**Mus musculus Svs5 Seminal vesicle secretory protein 5**

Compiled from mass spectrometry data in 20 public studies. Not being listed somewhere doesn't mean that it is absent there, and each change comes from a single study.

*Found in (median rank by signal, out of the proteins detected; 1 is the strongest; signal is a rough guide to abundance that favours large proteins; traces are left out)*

- seminal vesicle fluid | rank 2 of 530 (2 studies, 1 to 2)
- prostate | rank 14 of 3100 (2 studies, 6 to 21)
- urine | rank 100 of 1200 (2 studies, 27 to 180)
- epididymal white adipose tissue | rank 940 of 4400 (3 studies, 560 to 1900)
- gonadal adipose tissue | rank 1500 of 6400 (1 study)
- cerebrospinal fluid | rank 1600 of 2800 (1 study)
- quadriceps muscle | rank 2100 of 3000 (2 studies, 1400 to 2700)
- sciatic nerve | rank 3300 of 7200 (2 studies, 2500 to 4100)
- intestinal crypts | rank 2500 of 4100 (1 study)
- subcutaneous white adipose tissue | rank 3300 of 6900 (2 studies, 1000 to 5600)

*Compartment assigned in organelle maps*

- cytoplasm (UniProt gives secreted and extracellular space) | liver

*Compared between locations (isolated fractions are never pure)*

- Mus musculus nuclear extract; kidney vs liver, ZT7: quantified only in Kidney ZT7 (n=3)